# Slc66a3 Solute carrier family 66 member 3, Mus musculus

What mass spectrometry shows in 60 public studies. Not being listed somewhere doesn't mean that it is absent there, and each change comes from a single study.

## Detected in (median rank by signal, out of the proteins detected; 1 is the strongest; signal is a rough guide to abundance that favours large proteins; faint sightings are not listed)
γδT17 cells [#1400 of 6100 (1 study)]
bone marrow-derived macrophages [#1700 of 6300 (3 studies, 1400 to 2000)]
alveolar macrophages [#1400 of 4000 (1 study)]
gonadal white adipocytes [#2000 of 7600 (1 study)]
calvarial osteoblasts [#1700 of 4800 (1 study)]
spinal cord macrophages [#2400 of 8400 (1 study)]
nucleus pulposus [#1700 of 4300 (1 study)]
Th2 cells [#2300 of 7200 (1 study)]
peritoneal macrophages [#2400 of 6800 (1 study)]
spleen [#2700 of 8200 (4 studies, 1700 to 4200)]
BV-2 cells [#2700 of 8100 (1 study)]
gonadal adipose tissue [#2400 of 6400 (1 study)]
cultured microglia [#2600 of 7000 (1 study)]
lymph node fibroblastic reticular cells [#1600 of 2800 (1 study)]
subcutaneous adipose tissue [#2900 of 8700 (1 study)]
blood myeloid cells [#2500 of 6000 (1 study)]
embryonic fibroblasts [#3100 of 7300 (4 studies, 2000 to 4400)]
visceral adipose tissue [#3400 of 8700 (1 study)]
synovial fluid cells [#2100 of 3100 (1 study)]
thymus [#3400 of 7900 (2 studies, 2300 to 4500)]
bone marrow neutrophils [#2500 of 4000 (3 studies, 2000 to 3000)]
lung neutrophils [#2600 of 4200 (1 study)]
IMG microglial cells [#3700 of 8100 (1 study)]
bone marrow [#3600 of 7600 (2 studies, 3400 to 3900)]
brown adipose tissue [#3700 of 7000 (2 studies, 2600 to 4800)]
thoracic aorta [#3900 of 7900 (1 study)]
C2C12 myotubes [#3300 of 5400 (2 studies, 2500 to 4000)]
CD8+ T cells [#3700 of 6700 (3 studies, 2400 to 4100)]
lung [#4200 of 8500 (2 studies, 3100 to 5400)]
cytotoxic T cells [#3800 of 6800 (2 studies, 3400 to 4100)]
fibroblasts [#4100 of 7900 (1 study)]
skin fibroblasts [#3400 of 5400 (1 study)]
subcutaneous white adipose tissue [#4000 of 7100 (2 studies, 3200 to 4700)]
glomeruli [#4700 of 9700 (1 study)]
adipose tissue [#4200 of 6500 (1 study)]
MIN6 cells [#4700 of 8300 (1 study)]
dorsal root ganglion [#4600 of 7600 (2 studies, 3500 to 5700)]
colon [#5100 of 8800 (3 studies, 4600 to 6300)]
intestinal epithelial cells [#4600 of 7300 (1 study)]
mast cells [#4500 of 6600 (1 study)]
T cells [#4900 of 7400 (1 study)]
stomach [#4900 of 7400 (2 studies, 4800 to 5000)]

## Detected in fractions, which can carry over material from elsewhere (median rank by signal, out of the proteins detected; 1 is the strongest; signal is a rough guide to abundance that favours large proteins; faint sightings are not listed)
bone marrow, membranes [#1300 of 8500 (1 study)]
gonadal white adipocytes, culture medium [#1800 of 6900 (1 study)]

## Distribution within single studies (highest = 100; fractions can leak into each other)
BV-2 cells 100, cultured microglia 78, microglia 1
gonadal adipose tissue 100, spleen 92, subcutaneous white adipose tissue 75, bone marrow 64, down to large intestine 27
fractions of 4T1 cells: 2800 g pellet 100, blebbisomes 81, large extracellular vesicles 48, motile vesicles 35, down to small extracellular vesicles 11

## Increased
primary CD4+ T cells from mice transduced with an empty vector; CD3/CD28 activation for 48 h vs non-stimulated, empty vector: 1.8x (n=4)
spleen of C57BL/6J mice; 4 weeks vs 1 week of age: 2.5x (n=10)
subcutaneous white adipose tissue of adult male C57BL/6 mice; high-fat diet vs control diet: 3x (n=6)
murine T cells; hypoxia vs normoxia, wild type: 1.7x (n=4)

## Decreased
primary B cells from mouse lymph nodes, activated in culture; LPS + IL-4 stimulation vs naive: 5.5x (n=3)
primary B cells from mouse lymph nodes; activated vs naive: quantified only in Naive (n=3)
CD19+ B cells sorted from lymph nodes of adult C57BL/6 mice; LPS and IL-4 (24 h) vs naive: 2.2x (n=3)
B cells purified from lymph nodes of adult C57BL/6 mice; anti-CD40 + IL-4 (40 h) vs naive: 2.6x (n=3)
B cells purified from lymph nodes of adult C57BL/6 mice; anti-IgM + anti-CD40 (40 h) vs naive: 2.2x (n=3)
B cells purified from lymph nodes of adult C57BL/6 mice; anti-IgM + anti-CD40 + IL-4 (40 h) vs naive: 2.4x (n=3)
CD8+ T cells from wild-type mice; CD3/CD28 stimulation for 48 h vs not stimulated, Foxk1 knockout: 1.7x (n=4)